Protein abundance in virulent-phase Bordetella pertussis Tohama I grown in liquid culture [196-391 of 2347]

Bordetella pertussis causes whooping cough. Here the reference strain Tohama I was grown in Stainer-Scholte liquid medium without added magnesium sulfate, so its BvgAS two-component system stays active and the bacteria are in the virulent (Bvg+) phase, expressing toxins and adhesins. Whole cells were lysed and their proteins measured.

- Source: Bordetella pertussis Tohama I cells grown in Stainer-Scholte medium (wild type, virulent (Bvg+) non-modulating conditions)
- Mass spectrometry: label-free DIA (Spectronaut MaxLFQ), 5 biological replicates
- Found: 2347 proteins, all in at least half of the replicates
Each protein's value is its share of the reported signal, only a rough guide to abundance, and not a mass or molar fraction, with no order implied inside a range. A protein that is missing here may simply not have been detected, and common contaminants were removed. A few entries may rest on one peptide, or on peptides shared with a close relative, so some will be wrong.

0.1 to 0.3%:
- BP0664 (Exported protein)
- BP0840 (Outer membrane porin protein BP0840)
- BP1192 (Exported protein)
- BP1838 (Exported protein)
- BP2072 (Lipoprotein)
- BP2535 (Exported protein)
- BP3084 (CobW C-terminal domain-containing protein)
- BP3624 (Aldehyde dehydrogenase)
- lpdA (Dihydrolipoyl dehydrogenase)
- nusG (Transcription termination/antitermination protein NusG)
- pyrE (Orotate phosphoribosyltransferase)
- pyrF (Orotidine 5'-phosphate decarboxylase)
- secB (Protein-export protein SecB)
- sucC (Succinate--CoA ligase [ADP-forming] subunit beta)
- tpiA (Triosephosphate isomerase)

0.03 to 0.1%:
- accA (Acetyl-coenzyme A carboxylase carboxyl transferase subunit alpha)
- acsA (Acetyl-coenzyme A synthetase)
- ampD (1,6-anhydro-N-acetylmuramyl-L-alanine amidase AmpD)
- apaG (Protein ApaG)
- argF (Ornithine carbamoyltransferase)
- argG (Argininosuccinate synthase)
- argJ (Arginine biosynthesis bifunctional protein ArgJ)
- aroG (Phospho-2-dehydro-3-deoxyheptonate aldolase)
- asd (Aspartate-semialdehyde dehydrogenase)
- ask (Aspartokinase)
- aspS (Aspartate--tRNA(Asp/Asn) ligase)
- atpC (ATP synthase epsilon chain)
- atpG (ATP synthase gamma chain)
- bamA (Outer membrane protein assembly factor BamA)
- basR (Response regulator protein)
- BP0101B (Alpha/beta hydrolase)
- BP0103 (Probable class IV aminotransferase)
- BP0132 (Membrane protein)
- BP0250 (Exported protein)
- BP0356 (GntR-family transcription regulator)
- BP0385 (Exported protein)
- BP0561 (Exported protein)
- BP0606 (Rhodanese domain-containing protein)
- BP0634 (Probable acyl-CoA dehydrogenase)
- BP0667 (AsnC-family transcriptional regulator)
- BP0700 (3-deoxy-D-manno-octulosonate 8-phosphate phosphatase KdsC)
- BP0701 (Arabinose-5-phosphate isomerase)
- BP0708 (Membrane protein)
- BP0718 (Carboxyvinyl-carboxyphosphonate phosphorylmutase)
- BP0744 (Transcriptional regulator)
- BP1012 (MerR family transcriptional regulator)
- BP1057 (Membrane protein)
- BP1083 (Membrane protein)
- BP1087 (CBS domain-containing protein)
- BP1151 (Polyhydroxyalkanoate synthesis repressor PhaR)
- BP1175 (Exported protein)
- BP1300 (Glutathione transferase)
- BP1304 (Uncharacterized protein)
- BP1315 (Universal stress family protein)
- BP1360 (2-dehydropantoate 2-reductase)
- BP1467 (Iron-sulfur cluster carrier protein)
- BP1485 (Membrane protein)
- BP1536 (MaoC-like domain-containing protein)
- BP1722 (Predicted 3'-5' exonuclease PolB-like domain-containing protein)
- BP2059 (Thiolase)
- BP2075 (Efflux system inner membrane protein)
- BP2076 (Efflux pump membrane transporter)
- BP2156 (Flavodoxin-like fold domain-containing protein)
- BP2197 (Ancillary SecYEG translocon subunit)
- BP2307 (Conserved ATP-binding protein)
- BP2359 (FAD assembly factor SdhE)
- BP2395 (Glutathione transport system permease protein GsiC)
- BP2396 (Glutathione-binding protein GsiB)
- BP2411 (Heme-binding protein)
- BP2424 (Integral membrane protein)
- BP2469 (Uncharacterized protein)
- BP2497 (Zinc protease)
- BP2538 (Integral membrane protein)
- BP2571 (Transcriptional regulatory protein)
- BP2703 (Putative NAD(P)H nitroreductase)
- BP2715 (Glutathione-dependent peroxiredoxin)
- BP2716 (Membrane transport protein)
- BP2784 (Homoserine dehydrogenase)
- BP2841 (Short-chain dehydrogenase)
- BP2915 (Exported protein)
- BP2964 (Metalloprotease PmbA)
- BP2966 (Probable carboxylesterase)
- BP2993 (Carbohydrate kinase)
- BP3128 (Tetratricopeptide repeat protein)
- BP3130 (Cyclase)
- BP3302 (Uncharacterized protein)
- BP3321 (Amidase)
- BP3345 (TolR-like translocation protein)
- BP3393 (Inner membrane protein)
- BP3440 (Exported protein)
- BP3445 (NUDIX hydrolase)
- BP3465 (Activator of Hsp90 ATPase homologue 1/2-like C-terminal domain-containing protein)
- BP3602 (D-glycero-beta-D-manno-heptose 1-phosphate adenylyltransferase)
- BP3750 (S-formylglutathione hydrolase)
- BP3757 (ABC transporter, ATP-binding protein)
- BP3759 (Mce related protein)
- BP3760 (Lipoprotein)
- bvgR (Regulatory protein BvgR)
- carB (Carbamoyl phosphate synthase large chain)
- catD2 (3-oxoadipate enol-lactone hydrolase)
- clpP (ATP-dependent Clp protease proteolytic subunit)
- clpX (ATP-dependent Clp protease ATP-binding subunit ClpX)
- coaD (Phosphopantetheine adenylyltransferase)
- coaE (Dephospho-CoA kinase)
- coIII (cytochrome-c oxidase)
- comL (Outer membrane protein assembly factor BamD)
- cpoB (Cell division coordinator CpoB)
- ctpA (Carboxy-terminal processing protease)
- ddl (D-alanine--D-alanine ligase)
- def2 (Peptide deformylase 2)
- dnaJ (Chaperone protein DnaJ)
- dsbD (Thiol:disulfide interchange protein DsbD)
- fabF (3-oxoacyl-[acyl-carrier-protein] synthase 2)
- fabG (3-oxoacyl-[acyl-carrier-protein] reductase)
- fabH (Beta-ketoacyl-[acyl-carrier-protein] synthase III)
- fimB (Chaperone protein FimB/FhaD)
- frr (Ribosome-recycling factor)
- ftsE (Cell division ATP-binding protein FtsE)
- gap (Glyceraldehyde-3-phosphate dehydrogenase)
- glmM (Phosphoglucosamine mutase)
- glnS (Glutamine--tRNA ligase)
- gloB (Hydroxyacylglutathione hydrolase)
- glyA (Serine hydroxymethyltransferase)
- glyS (Glycine--tRNA ligase beta subunit)
- gmk (Guanylate kinase)
- gor (Glutathione reductase)
- guaA (GMP synthase [glutamine-hydrolyzing])
- hemC (Porphobilinogen deaminase)
- hscA (Chaperone protein HscA homolog)
- htpX (Protease HtpX homolog)
- ilvC (Ketol-acid reductoisomerase (NADP(+)))
- ilvD1 (Dihydroxy-acid dehydratase 1)
- ilvG (Acetolactate synthase large subunit)
- infB (Translation initiation factor IF-2)
- ispF (2-C-methyl-D-erythritol 2,4-cyclodiphosphate synthase)
- leuD2 (3-isopropylmalate dehydratase small subunit 2)
- leuS (Leucine--tRNA ligase)
- livJ (Leu/ile/val-binding protein)
- lolB (Outer-membrane lipoprotein LolB)
- lon (Lon protease)
- lptE (LPS-assembly lipoprotein LptE)
- metE (5-methyltetrahydropteroyltriglutamate--homocysteine methyltransferase)
- metXS (Homoserine O-succinyltransferase)
- moeA (Molybdopterin molybdenumtransferase)
- mraZ (Transcriptional regulator MraZ)
- mreB (Cell shape-determining protein MreB)
- ndk (Nucleoside diphosphate kinase)
- nuoD (NADH-quinone oxidoreductase subunit D)
- nuoE (Respiratory-chain NADH dehydrogenase I, 24 kDa subunit)
- nuoG (NADH-quinone oxidoreductase)
- omlA (Outer membrane protein assembly factor BamE)
- panD (Aspartate 1-decarboxylase)
- pdxH (Pyridoxine/pyridoxamine 5'-phosphate oxidase)
- pepA (Probable cytosol aminopeptidase)
- pgm (Phosphoglucomutase)
- phbB (Acetoacetyl-CoA reductase)
- ppa (Inorganic pyrophosphatase)
- ppiD (Periplasmic chaperone PpiD)
- proC (Pyrroline-5-carboxylate reductase)
- proS (Proline--tRNA ligase)
- pssA (CDP-diacylglycerol--serine O-phosphatidyltransferase)
- ptxB (Pertussis toxin subunit 2)
- purB (Adenylosuccinate lyase)
- purF (Amidophosphoribosyltransferase)
- purH (Bifunctional purine biosynthesis protein PurH)
- purT (Formate-dependent phosphoribosylglycinamide formyltransferase)
- pykA (Pyruvate kinase)
- pyrB (Aspartate carbamoyltransferase)
- pyrC (Dihydroorotase)
- pyrH (Uridylate kinase)
- qor (Quinone oxidoreductase)
- recA (Protein RecA)
- rho (Transcription termination factor Rho)
- ribB (3,4-dihydroxy-2-butanone 4-phosphate synthase)
- rplT (Large ribosomal subunit protein bL20)
- rpmC (Large ribosomal subunit protein uL29)
- rpmE2 (Large ribosomal subunit protein bL31B)
- rpoA (DNA-directed RNA polymerase subunit alpha)
- rpoB (DNA-directed RNA polymerase subunit beta)
- rpoC (DNA-directed RNA polymerase subunit beta')
- rpoD (RNA polymerase sigma factor RpoD)
- rpsE (Small ribosomal subunit protein uS5)
- sdhA (Succinate dehydrogenase flavoprotein subunit)
- sdhB (Succinate dehydrogenase iron-sulfur subunit)
- smoM (Periplasmic solute-binding protein)
- sphB1 (Autotransporter subtilisin-like protease)
- suhB (Inositol-1-monophosphatase)
- surA (Chaperone SurA)
- thiG (Thiazole synthase)
- thyA (Thymidylate synthase)
- trpD (Anthranilate phosphoribosyltransferase)
- tyrS (Tyrosine--tRNA ligase)
- ubiK (Ubiquinone biosynthesis accessory factor UbiK)
- ugpB (sn-glycerol-3-phosphate-binding periplasmic protein UgpB)
- ychF (Ribosome-binding ATPase YchF)
- zapD (Cell division protein ZapD)